Schizosaccharomyces pombe eca39, Branched-chain-amino-acid aminotransferase, mitochondrial

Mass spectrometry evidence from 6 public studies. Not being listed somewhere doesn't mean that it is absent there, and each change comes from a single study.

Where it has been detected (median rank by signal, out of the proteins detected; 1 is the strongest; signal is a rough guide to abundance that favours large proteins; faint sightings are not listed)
• cultured cells; no. 140 of 1800 (4 studies, 130 to 180)

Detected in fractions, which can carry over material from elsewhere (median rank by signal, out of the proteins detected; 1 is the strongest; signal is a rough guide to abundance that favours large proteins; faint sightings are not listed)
• cultured cells, culture medium; no. 360 of 2800 (1 study)

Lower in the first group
• phosphate-free medium for 4 h vs before starvation, in Schizosaccharomyces pombe whole-cell lysates: 1.3×
• phosphate-free medium for 8 h vs before starvation, in Schizosaccharomyces pombe whole-cell lysates: 1.7×
• phosphate-free medium for 12 h vs before starvation, in Schizosaccharomyces pombe whole-cell lysates: 1.8×
• phosphate-free medium for 24 h vs before starvation, in Schizosaccharomyces pombe whole-cell lysates: 1.9×